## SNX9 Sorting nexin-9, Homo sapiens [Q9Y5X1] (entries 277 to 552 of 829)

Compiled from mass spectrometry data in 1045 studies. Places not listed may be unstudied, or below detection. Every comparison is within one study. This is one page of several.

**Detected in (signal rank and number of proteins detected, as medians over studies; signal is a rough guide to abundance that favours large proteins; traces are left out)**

* LS1034 cells  no. 2400 of 7900 (1 study)
* MDA-MB-231 cells  no. 1900 of 5000 (28 studies, middle half 1700 to 2600)
* RPE1 cells  no. 1700 of 3800 (4 studies, 1400 to 2200)
* pericytes (Homo sapiens with Severe acute respiratory syndrome coronavirus 2)  no. 2200 of 6500 (1 study)
* aortic valve  no. 1700 of 3800 (1 study)
* HepG2 cells  no. 2100 of 6200 (19 studies, middle half 1900 to 2800)
* RERF-LC-KJ cells  no. 1500 of 3300 (1 study)
* colon mucosa  no. 1700 of 3700 (4 studies, 1500 to 2000)
* A673 cells  no. 2100 of 5900 (2 studies, 1500 to 2700)
* MD55A3 cells  no. 2400 of 7700 (1 study)
* RCC4 cells  no. 2200 of 6300 (1 study)
* cultured cancer cells  no. 2500 of 8300 (1 study)
* colon cancer cells  no. 2100 of 6100 (1 study)
* MCF10A cells  no. 2200 of 6300 (7 studies, 1700 to 3500)
* left ventricle myocardium  no. 1400 of 2800 (1 study)
* diffuse intrinsic pontine glioma cells  no. 1700 of 3800 (1 study)
* IGROV1 cells  no. 2000 of 5200 (1 study)
* HCCLM3 cells  no. 2100 of 5800 (1 study)
* dermal lymphatic endothelial cells  no. 1900 of 4600 (1 study)
* pancreatic β-like cell spheroids  no. 1300 of 2400 (1 study)
* ileum  no. 1600 of 3500 (1 study)
* left atrium  no. 2000 of 5300 (1 study)
* lung  no. 1900 of 4700 (7 studies, 700 to 2600)
* AC16 cells  no. 2200 of 6500 (2 studies, 2100 to 2300)
* HEK293T cells (Homo sapiens with Severe acute respiratory syndrome coronavirus 2)  no. 2000 of 5200 (1 study)
* thyroid gland  no. 1800 of 4100 (2 studies, 1300 to 2300)
* N/TERT-1 keratinocytes  no. 2300 of 6900 (1 study)
* iPSC-derived dopaminergic neurons  no. 2600 of 8800 (1 study)
* oocytes  no. 1200 of 1900 (1 study)
* endothelial colony forming cells  no. 2600 of 8300 (1 study)
* pancreatic duct-like organoids  no. 2000 of 5200 (2 studies, 1800 to 2300)
* H441 cells  no. 2500 of 7700 (2 studies, 2000 to 2900)
* melanoma  no. 2400 of 7300 (3 studies, 2200 to 2500)
* parietal cortex  no. 1700 of 3700 (1 study)
* trophectoderm-like cells  no. 2600 of 8600 (1 study)
* UM-UC-3 cells  no. 1800 of 4100 (2 studies, 1600 to 2100)
* premotor cortex  no. 1700 of 3700 (1 study)
* coronary artery endothelial cells  no. 2000 of 4700 (3 studies, 1600 to 2700)
* uterine fluid  no. 1400 of 2400 (1 study)
* PC-3 cells  no. 2400 of 6900 (7 studies, 1300 to 3000)
* KGN cells  no. 1800 of 4100 (3 studies, 1200 to 2100)
* urothelial tumoroids  no. 1800 of 3800 (1 study)
* LX-2 cells  no. 2500 of 7300 (2 studies, 2400 to 2500)
* SH-SY5Y cells  no. 2500 of 7500 (11 studies, middle half 2300 to 2900)
* WM239A cells  no. 2400 of 7200 (1 study)
* T-REx-293 cells  no. 2400 of 7100 (2 studies, 2200 to 2600)
* gastric cancer cell lines  no. 2500 of 7500 (1 study)
* pancreatic islets  no. 2000 of 4700 (3 studies, 1600 to 2300)
* iPSC-derived neurons  no. 2400 of 6800 (6 studies, 1300 to 3600)
* left ventricle  no. 2000 of 5000 (5 studies, 1700 to 2300)
* colorectal adenoma  no. 2100 of 5200 (2 studies, 1800 to 2400)
* PNT1A cells  no. 2100 of 5300 (1 study)
* colon goblet cells  no. 2400 of 6800 (1 study)
* A431/CCKBR cells  no. 1700 of 3500 (1 study)
* RKO cells  no. 2200 of 5600 (8 studies, middle half 1300 to 2400)
* Flp-In T-REx 293 cells  no. 2700 of 8300 (1 study)
* proximal tubular epithelial cells  no. 2300 of 6400 (1 study)
* colon organoids  no. 2100 of 5400 (2 studies, 1400 to 2900)
* SUM159PT cells  no. 2200 of 5600 (5 studies, 950 to 2500)
* brainstem  no. 1900 of 4000 (1 study)
* adipocytes  no. 1800 of 3700 (2 studies, 1400 to 2200)
* NCH82 cells  no. 1500 of 2600 (1 study)
* lung tumor  no. 2000 of 4700 (5 studies, 1100 to 3500)
* Calu-3 cells (Homo sapiens with Severe acute respiratory syndrome coronavirus 2)  no. 2500 of 7400 (4 studies, 2300 to 3700)
* C-28/I2 cells  no. 1800 of 3800 (1 study)
* rectal cancer  no. 1900 of 4000 (1 study)
* meninges  no. 1600 of 3100 (1 study)
* NCI-H1650 cells  no. 1700 of 3300 (1 study)
* colon submucosa/wall  no. 1600 of 3000 (1 study)
* Jurkat cells  no. 2500 of 7100 (10 studies, middle half 1700 to 3300)
* A431 cells  no. 2600 of 7900 (3 studies, 2600 to 2800)
* N/TERT keratinocytes  no. 2000 of 4700 (1 study)
* NCI-H2030 cells  no. 2200 of 5600 (2 studies)
* 451Lu cells  no. 1900 of 4000 (1 study)
* transplanted colon organoids  no. 2000 of 4700 (1 study)
* OECM-1 cells  no. 2400 of 6700 (1 study)
* HEK293T cells  no. 2300 of 5800 (35 studies, middle half 2000 to 2900)
* MCF7-TR cells  no. 1700 of 3100 (1 study)
* tumor-associated macrophages  no. 2100 of 4700 (2 studies, 1600 to 2500)
* BT12 cells  no. 1500 of 2400 (1 study)
* iPSC-derived cardiomyocytes  no. 2400 of 6400 (4 studies, 270 to 4000)
* KM12 cells  no. 2200 of 5500 (2 studies, 2100 to 2400)
* HPNE cells  no. 2100 of 4900 (1 study)
* primary hepatocytes  no. 2200 of 5400 (2 studies, 2000 to 2400)
* tumor interstitial fluid  no. 1400 of 2200 (1 study)
* pancreatic cancer cells  no. 2400 of 6300 (3 studies, 1500 to 2500)
* OVCAR-3 cells  no. 2800 of 8700 (2 studies, 2000 to 3600)
* HLE-B3 cells  no. 2100 of 4600 (1 study)
* LUHMES cells  no. 2100 of 4700 (2 studies, 2000 to 2200)
* HCA2 fibroblasts  no. 1400 of 2000 (1 study)
* MDA-MB-468 cells  no. 2400 of 6200 (4 studies, 1800 to 3200)
* trophoblast stem cells  no. 2200 of 5200 (2 studies, 1500 to 2900)
* heart  no. 2000 of 4300 (2 studies, 1700 to 2400)
* skeletal muscle  no. 1800 of 3600 (4 studies, 520 to 2200)
* HPAF-II cells  no. 2200 of 4900 (1 study)
* LS174T cells  no. 2100 of 4700 (2 studies, 1800 to 2400)
* pancreatic tumor epithelium  no. 1700 of 3200 (1 study)
* induced hepatocytes  no. 2400 of 5900 (1 study)
* patient-derived tumoroids  no. 2500 of 6600 (1 study)
* HCT-15 cells  no. 2400 of 5900 (2 studies, 1900 to 2900)
* 3D bone model  no. 1800 of 3300 (1 study)
* stem cell-derived cardiomyocyte aggregates  no. 2000 of 4000 (1 study)
* muscle-tendon tissue  no. 1700 of 3000 (1 study)
* skin tumor  no. 2500 of 6500 (1 study)
* HepAD38 cells  no. 2100 of 4400 (1 study)
* sonicate fluid  no. 1700 of 2700 (1 study)
* exocrine pancreas parenchyma  no. 1600 of 2500 (1 study)
* HT-1080 cells  no. 2900 of 8200 (3 studies, 2700 to 3000)
* right atrial appendage  no. 2000 of 3900 (1 study)
* MIA PaCa-2 cells  no. 2500 of 6100 (9 studies, middle half 2000 to 2700)
* HEK293A cells  no. 2100 of 4400 (1 study)
* U251 cells  no. 2300 of 5400 (3 studies, 2000 to 2500)
* iPSC-derived midbrain dopaminergic neurons  no. 2600 of 6800 (2 studies, 1800 to 3400)
* THP-1 cells  no. 2300 of 5100 (13 studies, middle half 1300 to 2700)
* visceral adipose tissue  no. 1500 of 2400 (2 studies, 1500 to 1600)
* temporal cortex  no. 2200 of 4800 (2 studies, 1700 to 2700)
* iPSC-derived astrocytes  no. 2600 of 6800 (4 studies, 2100 to 3100)
* blastocyst  no. 2400 of 5800 (1 study)
* A549-hACE2 cells (Homo sapiens with Severe acute respiratory syndrome coronavirus 2)  no. 2600 of 6700 (1 study)
* HaCaT cells  no. 2900 of 8400 (3 studies, 1700 to 2900)
* cancer cell lines  no. 2700 of 6900 (2 studies, 1600 to 3700)
* DLD-1 cells  no. 2100 of 4200 (8 studies, middle half 1500 to 2400)
* A549 cells (Homo sapiens with Simian adenovirus Y25 with Severe acute respiratory syndrome coronavirus 2)  no. 2600 of 6400 (1 study)
* A549-hACE2 cells  no. 2600 of 6700 (1 study)
* Expi293F cells  no. 1900 of 3400 (1 study)
* SK-N-BE(2) cells (Homo sapiens with Human alphaherpesvirus 3)  no. 2400 of 5600 (1 study)
* HMEC-1 cells  no. 1900 of 3300 (1 study)
* Flp-In 293 cells  no. 2800 of 7700 (1 study)
* induced pluripotent stem cells  no. 2800 of 7700 (15 studies, middle half 2300 to 3100)
* AML cells  no. 2400 of 5700 (1 study)
* urothelial tumor cells  no. 2000 of 3700 (1 study)
* A549 cells (Homo sapiens with Severe acute respiratory syndrome coronavirus 2)  no. 2400 of 5500 (2 studies)
* telencephalic organoids  no. 2500 of 5900 (1 study)
* cerebral cortex  no. 2400 of 5600 (3 studies, 1600 to 3700)
* jejunal mucosa  no. 2600 of 6400 (1 study)
* mammary xenograft tumor (Homo sapiens with Mus musculus)  no. 2900 of 8100 (1 study)
* ACHN cells  no. 1900 of 3400 (1 study)
* neural stem cells  no. 3000 of 8400 (2 studies, 2900 to 3100)
* THP-1 cells (Homo sapiens with Semliki Forest virus)  no. 2300 of 4900 (1 study)
* PANC-1 and stellate cell co-culture  no. 1500 of 2200 (1 study)
* SW1710 cells  no. 1600 of 2500 (1 study)
* hepatocyte spheroids  no. 1800 of 3100 (2 studies, 1600 to 2100)
* T cells  no. 2100 of 4000 (3 studies, 1300 to 3800)
* iPSC-derived myoblasts  no. 2500 of 5700 (1 study)
* ES-2 cells  no. 2300 of 4800 (1 study)
* prostate cancer cells  no. 3200 of 9600 (1 study)
* A549 cells  no. 2700 of 6700 (20 studies, middle half 2400 to 3200)
* Caki-2 cells  no. 1900 of 3300 (1 study)
* entorhinal cortex  no. 2300 of 4800 (1 study)
* head and neck squamous cell carcinoma tumor  no. 3200 of 9200 (1 study)
* kidney organoids  no. 2200 of 4200 (1 study)
* endometrium  no. 2100 of 4000 (1 study)
* Ishikawa cells  no. 2400 of 5400 (2 studies, 2100 to 2800)
* SCC13 cells  no. 2200 of 4400 (1 study)
* A375 cells  no. 2600 of 6000 (12 studies, middle half 1900 to 3200)
* iPSC-derived neuronal cells  no. 2900 of 7600 (1 study)
* SW1463 cells  no. 3100 of 8600 (1 study)
* cultured breast cell line  no. 2800 of 6900 (1 study)
* intrahepatic cholangiocarcinoma cell lines  no. 1700 of 2700 (1 study)
* 22Rv1 cells  no. 2500 of 5600 (6 studies, 1200 to 2800)
* medulla oblongata  no. 1800 of 2900 (1 study)
* LPS141 cells  no. 2700 of 6600 (1 study)
* pheochromocytoma cells  no. 2000 of 3600 (1 study)
* myotubes  no. 2300 of 4800 (1 study)
* pancreatic ductal adenocarcinoma xenograft (Homo sapiens with Mus musculus)  no. 1800 of 2800 (1 study)
* T47D cells  no. 2300 of 4800 (3 studies, 2100 to 3200)
* skin organoid epidermis  no. 2800 of 7100 (1 study)
* KM12C cells  no. 2800 of 6800 (1 study)
* granulosa cells  no. 2300 of 4600 (3 studies, 1800 to 2400)
* myocardium  no. 1800 of 2800 (1 study)
* podocytes  no. 1800 of 2900 (1 study)
* ACH-3P cells  no. 1800 of 2600 (1 study)
* BJ fibroblasts  no. 1700 of 2500 (1 study)
* 293T cells (Homo sapiens with Severe acute respiratory syndrome coronavirus 2)  no. 3000 of 7600 (1 study)
* hepatocytes  no. 2200 of 4100 (7 studies, 2000 to 3000)
* 293T cells  no. 3000 of 7600 (1 study)
* 1321N1 cells  no. 3600 of 11000 (1 study)
* temporal lobe  no. 2100 of 3800 (1 study)
* iPSC-derived midbrain progenitor cells  no. 2800 of 6700 (1 study)
* OMM2.5 cells  no. 2000 of 3400 (1 study)
* myoblasts  no. 2000 of 3400 (1 study)
* Ewing sarcoma cells  no. 3000 of 7300 (1 study)
* iPSC-derived cardiac cells  no. 2900 of 6800 (1 study)
* prefrontal cortex  no. 3300 of 8500 (1 study)
* craniopharyngioma  no. 2100 of 3600 (1 study)
* cerebellum  no. 2200 of 3900 (1 study)
* cardiac organoids  no. 2600 of 5200 (2 studies, 2200 to 2900)
* iPSC-derived neural cells  no. 3200 of 8300 (1 study)
* glioblastoma tumor  no. 2000 of 3100 (1 study)
* substantia nigra  no. 2500 of 5000 (2 studies, 2100 to 3000)
* Caco-2 cells (Homo sapiens with Severe acute respiratory syndrome coronavirus 2)  no. 2500 of 5100 (4 studies, 1500 to 3300)
* soleus muscle  no. 2100 of 3600 (1 study)
* Huh7 cells (Homo sapiens with Severe acute respiratory syndrome coronavirus 2)  no. 2700 of 5900 (2 studies, 2000 to 3400)
* UPMM3 cells  no. 2000 of 3200 (1 study)
* dentate gyrus  no. 2500 of 4900 (1 study)
* Ewing sarcoma xenograft tumors (Homo sapiens with Mus musculus)  no. 2700 of 5600 (1 study)
* astrocytes (Homo sapiens with Severe acute respiratory syndrome coronavirus 2)  no. 2700 of 5600 (1 study)
* A549-ACE2 cells (Homo sapiens with Severe acute respiratory syndrome coronavirus 2)  no. 2700 of 5700 (3 studies, 2300 to 3400)
* Capan-2 cells  no. 2500 of 4900 (1 study)
* OE33 cells  no. 2400 of 4600 (2 studies, 1900 to 3000)
* LN-229 cells  no. 1900 of 2900 (1 study)
* iPSC-derived retinal pigment epithelium  no. 3100 of 7600 (1 study)
* myoblasts (Homo sapiens with Zika virus)  no. 2100 of 3300 (1 study)
* H1792 cells  no. 2000 of 2900 (1 study)
* HT-29 cells  no. 3300 of 8300 (4 studies, 1900 to 3700)
* HaCaT cells (Homo sapiens with Human alphaherpesvirus 1)  no. 3000 of 6600 (1 study)
* SK-MEL-2 cells  no. 2900 of 6600 (1 study)
* iPSC-derived cardiomyocyte differentiation culture  no. 2400 of 4400 (1 study)
* breast tumor  no. 2100 of 3200 (5 studies, 930 to 2400)
* frontal cortex  no. 2200 of 3700 (3 studies, 1900 to 2700)
* naive pluripotent stem cells  no. 2400 of 4300 (1 study)
* DU145 cells  no. 2900 of 6200 (2 studies, 2300 to 3400)
* low-grade serous ovarian cancer cells  no. 2100 of 3400 (1 study)
* stem cell-derived cerebral organoids  no. 2700 of 5600 (1 study)
* embryoid bodies  no. 3100 of 7200 (1 study)
* cerebral organoids  no. 3100 of 6800 (5 studies, 2600 to 3600)
* LP-1 cells  no. 3300 of 8100 (1 study)
* medulloblastoma  no. 3300 of 7700 (2 studies, 3200 to 3300)
* astrocytes (Homo sapiens with Human immunodeficiency virus 1 with Severe acute respiratory syndrome coronavirus 2)  no. 2800 of 5600 (1 study)
* WPMY-1 cells  no. 2100 of 3100 (1 study)
* U937 cells  no. 3200 of 7300 (1 study)
* NCI-H1975 cells  no. 3300 of 7900 (1 study)
* medulloblastoma tumor  no. 3400 of 8300 (1 study)
* nasal mucosa  no. 2400 of 4000 (1 study)
* Huh7 cells (Homo sapiens with SARS coronavirus)  no. 3000 of 6500 (1 study)
* OVSAHO cells  no. 2600 of 5000 (1 study)
* BLM cells  no. 3300 of 7700 (1 study)
* A549-ACE2 cells  no. 2800 of 5700 (3 studies, 2400 to 3600)
* HMC3 cells  no. 3400 of 8100 (2 studies, 3000 to 3800)
* cardiac microtissue  no. 2200 of 3300 (1 study)
* SW48 cells  no. 2200 of 3400 (1 study)
* HEL92.1.7 cells  no. 2900 of 5800 (1 study)
* bladder cancer cell lines  no. 2600 of 4900 (1 study)
* astrocytes  no. 2800 of 5600 (1 study)
* interventricular septum  no. 2800 of 5400 (1 study)
* KURAMOCHI cells  no. 2700 of 5100 (1 study)
* monocytes  no. 2400 of 3900 (1 study)
* glioblastoma stem cells  no. 2200 of 3400 (1 study)
* MCF7 cells  no. 3100 of 6500 (14 studies, middle half 2600 to 4500)
* MFM223 and MDA-MB-231 cells  no. 3200 of 6900 (1 study)
* cortical organoids  no. 3000 of 6100 (1 study)
* testis  no. 2900 of 5700 (1 study)
* pluripotent stem cells  no. 2900 of 5600 (1 study)
* LNCaP cells  no. 3400 of 7600 (2 studies, 3200 to 3600)
* SKM-1 cells  no. 3000 of 6000 (1 study)
* jejunal enteroids  no. 3200 of 6700 (1 study)
* anterior lens capsule  no. 2900 of 5500 (1 study)
* neuroblastoma cells  no. 2400 of 3800 (1 study)
* Calu-3 cells  no. 3400 of 7400 (2 studies, 2700 to 4100)
* perirhinal cortex  no. 2800 of 4900 (1 study)
* neural progenitor cells  no. 3400 of 7300 (3 studies, 3200 to 4000)
* hippocampus  no. 2600 of 4200 (3 studies, 2100 to 3200)
* BxPC-3 cells  no. 2300 of 3400 (2 studies)
* Huh7 cells  no. 3400 of 7400 (9 studies, middle half 2700 to 3500)
* C3A cells  no. 2300 of 3400 (1 study)
* spleen  no. 2300 of 3200 (1 study)
* hepatocyte-like cells  no. 2300 of 3300 (1 study)
* embryonic stem cells  no. 3400 of 7200 (5 studies, 2500 to 4000)
* BeWo b30 cells  no. 2500 of 4000 (1 study)
* EA.hy926 cells  no. 3600 of 7900 (2 studies, 3400 to 3700)
* VCaP cells  no. 3200 of 6300 (2 studies, 2900 to 3500)
* SK-N-BE(2) cells  no. 3300 of 6600 (2 studies, 2400 to 4100)
* activated CD4+ T cells  no. 2400 of 3400 (1 study)
* OV231 cells  no. 3400 of 7200 (1 study)
* Purkinje cells  no. 2400 of 3400 (1 study)
* HD-MB03 cells  no. 2700 of 4300 (2 studies, 2400 to 2900)
* brain  no. 2900 of 5100 (3 studies, 2600 to 3100)
* MKL-1 cells (Homo sapiens with Merkel cell polyomavirus)  no. 2500 of 3900 (1 study)
* pancreatic cancer cell lines  no. 2400 of 3500 (1 study)
* H9 embryonic stem cells  no. 2800 of 4600 (1 study)
* CA1 region of hippocampus  no. 3000 of 5300 (1 study)
* KG-1 cells  no. 3200 of 6000 (1 study)
* NIH:OVCAR-3 cells  no. 2900 of 4900 (1 study)
* tumor pericytes  no. 3200 of 5600 (1 study)
* SK-BR-3 cells  no. 3200 of 5700 (2 studies, 2500 to 3900)
* PEO1 cells  no. 3400 of 6300 (1 study)